Bos taurus G5E513 Ig mu chain C region

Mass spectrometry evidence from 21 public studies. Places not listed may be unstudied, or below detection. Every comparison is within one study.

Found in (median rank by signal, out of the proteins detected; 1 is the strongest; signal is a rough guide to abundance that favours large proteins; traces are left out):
  corpus luteum; #43 of 1700 (1 study)
  milk somatic cells; #41 of 1500 (1 study)
  milk; #23 of 410 (1 study)
  blood plasma; #17 of 180 (1 study)
  milk (Bos mutus with Bos taurus); #29 of 410 (1 study)
  submandibular gland; #84 of 3100 (1 study)
  foodcrust; #30 of 230 (1 study)
  vitreous humor; #130 of 1200 (1 study)
  embryo; #430 of 1700 (1 study)
  cerebral cortex; #510 of 1200 (1 study)
  blastocyst; #810 of 2000 (1 study)
  myoblasts; #1400 of 4800 (1 study)
  rumen epithelium; #1300 of 3000 (1 study)
  cumulus cells; #1300 of 2100 (1 study)
  arcuate nucleus; #2000 of 4300 (1 study)

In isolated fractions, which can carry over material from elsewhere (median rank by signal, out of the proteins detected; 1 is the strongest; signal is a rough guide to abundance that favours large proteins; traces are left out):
  uterine fluid, extracellular vesicles; #1 of 2100 (1 study)
  infant formula, extracellular vesicles; #26 of 480 (1 study)
  blood serum, filter-retained particles; #41 of 1100 (1 study)
  milk, extracellular vesicles; #67 of 500 (2 studies, 53 to 81)
  oviduct, decellularized extracellular matrix; #160 of 2500 (1 study)
  ovarian cortex, decellularized extracellular matrix; #180 of 1900 (1 study)
  ovarian medulla, decellularized extracellular matrix; #210 of 2200 (1 study)
  liver, membranes; #160 of 1000 (1 study)
  endometrium, decellularized extracellular matrix; #270 of 1900 (1 study)
  vitreous humor, extracellular vesicles; #200 of 970 (1 study)
  heart, mitochondria; #800 of 3500 (1 study)

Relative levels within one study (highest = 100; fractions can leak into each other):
  oviduct decellularized extracellular matrix 100, ovarian cortex decellularized extracellular matrix 76, ovarian medulla decellularized extracellular matrix 70, endometrium decellularized extracellular matrix 38

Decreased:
  estrous cycle day 8-12 vs day 5-7, in corpus luteum of German Fleckvieh dairy cows: 2.5× (n=8)

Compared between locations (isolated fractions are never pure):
  endometrium vs oviduct, in Bos taurus decellularized extracellular matrix: 2.6× lower (n=10)